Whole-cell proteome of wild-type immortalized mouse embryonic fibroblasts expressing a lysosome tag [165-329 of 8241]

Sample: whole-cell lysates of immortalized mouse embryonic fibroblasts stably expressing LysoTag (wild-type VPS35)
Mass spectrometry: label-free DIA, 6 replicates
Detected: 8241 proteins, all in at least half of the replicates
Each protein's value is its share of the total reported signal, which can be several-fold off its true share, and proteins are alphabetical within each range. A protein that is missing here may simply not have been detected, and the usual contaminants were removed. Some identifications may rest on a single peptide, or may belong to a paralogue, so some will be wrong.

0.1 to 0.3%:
Actn1, Alpha-actinin-1
Anxa1, Annexin A1
Atp1b1, Sodium/potassium-transporting ATPase subunit beta-1
Capzb, F-actin-capping protein subunit beta
Cavin1, Caveolae-associated protein 1
Ckap4, Cytoskeleton-associated protein 4
Ctsd, Cathepsin D
Fhl1, Four and a half LIM domains protein 1
Flnc, Filamin-C
Fus, RNA-binding protein FUS
Gnb4/Gnb1/Gnb2, Guanine nucleotide-binding protein subunit beta-4
H1-1, Histone H1.1
Hnrnpab, Heterogeneous nuclear ribonucleoprotein A/B
Hnrnpc, Heterogeneous nuclear ribonucleoproteins C1/C2
Hnrnph1, Heterogeneous nuclear ribonucleoprotein H
Msn, Moesin
Pgk1, Phosphoglycerate kinase 1
Rpl17, Large ribosomal subunit protein uL22
Rpl18a, Large ribosomal subunit protein eL20
Rpl29, Large ribosomal subunit protein eL29
Rpl3, Large ribosomal subunit protein uL3
Rpl34, Large ribosomal subunit protein eL34
Srsf2, Serine/arginine-rich splicing factor 2

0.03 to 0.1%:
Acta1, Actin, alpha skeletal muscle
Actbl2, Beta-actin-like protein 2
Ahcy, Adenosylhomocysteinase
Aldoc/Aldoa/Aldob, Fructose-bisphosphate aldolase C
Anp32b, Acidic leucine-rich nuclear phosphoprotein 32 family member B
Arf3/Arf4/Arf1/…, ADP-ribosylation factor 3
Arf4, ADP-ribosylation factor 4
Arpc4, Actin-related protein 2/3 complex subunit 4
Atp4a/Atp1a1, Potassium-transporting ATPase alpha chain 1
Atp5po, ATP synthase peripheral stalk subunit OSCP, mitochondrial
Canx, Calnexin
Cap1, Adenylyl cyclase-associated protein 1
Caprin1, Caprin-1
Capza1/Capza2, F-actin-capping protein subunit alpha-1
Cbx3, Chromobox protein homolog 3
Cct2, T-complex protein 1 subunit beta
Cct4, T-complex protein 1 subunit delta
Cct8, T-complex protein 1 subunit theta
Cd44, CD44 antigen
Cdc42, Cell division control protein 42 homolog
Cltc, Clathrin heavy chain 1
Col1a2, Collagen alpha-2(I) chain
Cox4i1, Cytochrome c oxidase subunit 4 isoform 1, mitochondrial
Cox6c, Cytochrome c oxidase subunit 6C
Csrp1, Cysteine and glycine-rich protein 1
D1Pas1/Ddx17/Ddx5/…, Putative ATP-dependent RNA helicase Pl10
Ddost, Dolichyl-diphosphooligosaccharide--protein glycosyltransferase 48 kDa subunit
Ddx39a/Ddx39b, ATP-dependent RNA helicase DDX39A
Ddx5, Probable ATP-dependent RNA helicase DDX5
Dnttip2, Deoxynucleotidyltransferase terminal-interacting protein 2
Dstn, Destrin
Eef1b, Elongation factor 1-beta
Eef1d, Elongation factor 1-delta
Eif5a, Eukaryotic translation initiation factor 5A-1
Etfb, Electron transfer flavoprotein subunit beta
Ewsr1, RNA-binding protein EWS
Fbl, rRNA 2'-O-methyltransferase fibrillarin
Fbln2, Fibulin-2
Fkbp10, Peptidyl-prolyl cis-trans isomerase FKBP10
Fkbp9, Peptidyl-prolyl cis-trans isomerase FKBP9
Fscn1, Fascin
G3bp1, Ras GTPase-activating protein-binding protein 1
Ganab, Neutral alpha-glucosidase AB
Gdi1/Gdi2, Rab GDP dissociation inhibitor alpha
Glud1, Glutamate dehydrogenase 1, mitochondrial
Gnai2, Guanine nucleotide-binding protein G(i) subunit alpha-2
Gnb1/Gnb2, Guanine nucleotide-binding protein G(I)/G(S)/G(T) subunit beta-1
Got2, Aspartate aminotransferase, mitochondrial
Gsn, Gelsolin
H2-D1, H-2 class I histocompatibility antigen, D-B alpha chain
H2ac20, Histone H2A type 2-C
H2az1/H2az2, Histone H2A.Z
Hint1, Adenosine 5'-monophosphoramidase HINT1
Hmgb1, High mobility group protein B1
Hnrnpf, Heterogeneous nuclear ribonucleoprotein F
Hnrnpl, Heterogeneous nuclear ribonucleoprotein L
Hnrnpm, Heterogeneous nuclear ribonucleoprotein M
Idh2, Isocitrate dehydrogenase [NADP], mitochondrial
Itgb1, Integrin beta-1
Khdrbs1, KH domain-containing, RNA-binding, signal transduction-associated protein 1
Kpnb1, Importin subunit beta-1
Krt18/Krt19/Krt15/…, Keratin, type I cytoskeletal 18
Lamp1, Lysosome-associated membrane glycoprotein 1
Lgals3, Galectin-3
Lrrc59, Leucine-rich repeat-containing protein 59
Mdh1, Malate dehydrogenase, cytoplasmic
Mthfd1, C-1-tetrahydrofolate synthase, cytoplasmic
Myh11/Myh10/Myh14/…, Myosin-11
Myh14, Myosin-14
Ndufa4, Cytochrome c oxidase subunit NDUFA4
Nono, Non-POU domain-containing octamer-binding protein
Npm1, Nucleophosmin
Oat, Ornithine aminotransferase, mitochondrial
Oxct1, Succinyl-CoA:3-ketoacid coenzyme A transferase 1, mitochondrial
P4ha1, Prolyl 4-hydroxylase subunit alpha-1
Pa2g4, Proliferation-associated protein 2G4
Pabpc1, Polyadenylate-binding protein 1
Pcbp2, Poly(rC)-binding protein 2
Pcna, Proliferating cell nuclear antigen
Pdia4, Protein disulfide-isomerase A4
Pebp1, Phosphatidylethanolamine-binding protein 1
Pgk2/Pgk1, Phosphoglycerate kinase 2
Phb1, Prohibitin 1
Plec, Plectin
Prdx2, Peroxiredoxin-2
Prdx4/Prdx1, Peroxiredoxin-4
Prdx5, Peroxiredoxin-5, mitochondrial
Psat1, Phosphoserine aminotransferase
Psma1, Proteasome subunit alpha type-1
Ptbp1, Polypyrimidine tract-binding protein 1
Ptges3, Prostaglandin E synthase 3
Rab11b/Rab11a, Ras-related protein Rab-11B
Rab7a, Ras-related protein Rab-7a
Rac1, Ras-related C3 botulinum toxin substrate 1
Rap1a/Rap1b, Ras-related protein Rap-1A
Rbbp4/Rbbp7, Histone-binding protein RBBP4
Rbm3, RNA-binding protein 3
Rbmxl1/Rbmx, RNA binding motif protein, X-linked-like-1
Rcn1, Reticulocalbin-1
Rhoa, Transforming protein RhoA
Rhoc/Rhoa, Rho-related GTP-binding protein RhoC
Rpl21, Large ribosomal subunit protein eL21
Rpl23, Large ribosomal subunit protein uL14
Rpl28, Large ribosomal subunit protein eL28
Rpl30, Large ribosomal subunit protein eL30
Rpl36, Large ribosomal subunit protein eL36
Rpl36a, Large ribosomal subunit protein eL42
Rpl38, Large ribosomal subunit protein eL38
Rpl39, Large ribosomal subunit protein eL39
Rps10, Small ribosomal subunit protein eS10
Rps17, Small ribosomal subunit protein eS17
Rps19, Small ribosomal subunit protein eS19
Rps20, Small ribosomal subunit protein uS10
Rps27/Rps27l, Small ribosomal subunit protein eS27
Rps5, Small ribosomal subunit protein uS7
Samhd1, Deoxynucleoside triphosphate triphosphohydrolase SAMHD1
Sar1a/Sar1b, Small COPII coat GTPase SAR1A
Set, Protein SET
Shmt2, Serine hydroxymethyltransferase, mitochondrial
Snrpd3, Small nuclear ribonucleoprotein Sm D3
Srsf5/Srsf6/Srsf4, Serine/arginine-rich splicing factor 5
Srsf7, Serine/arginine-rich splicing factor 7
Sumo2/Sumo3, Small ubiquitin-related modifier 2
Syncrip, Heterogeneous nuclear ribonucleoprotein Q
Tbca, Tubulin-specific chaperone A
Tcp1, T-complex protein 1 subunit alpha
Tkt, Transketolase
Tpi1, Triosephosphate isomerase
Tpm2, Tropomyosin beta chain
Trim28, Transcription intermediary factor 1-beta
Tubb6, Tubulin beta-6 chain
Txn, Thioredoxin
Txndc5, Thioredoxin domain-containing protein 5
Uba1, Ubiquitin-like modifier-activating enzyme 1
Vat1, Synaptic vesicle membrane protein VAT-1 homolog
Vdac1, Non-selective voltage-gated ion channel VDAC1
Vdac2, Non-selective voltage-gated ion channel VDAC2
Vdac3, Non-selective voltage-gated ion channel VDAC3
Ywhae, 14-3-3 protein epsilon
Ywhag/Ywhaq/Ywhah/…, 14-3-3 protein gamma
Zc3h4, Zinc finger CCCH domain-containing protein 4
Zyx, Zyxin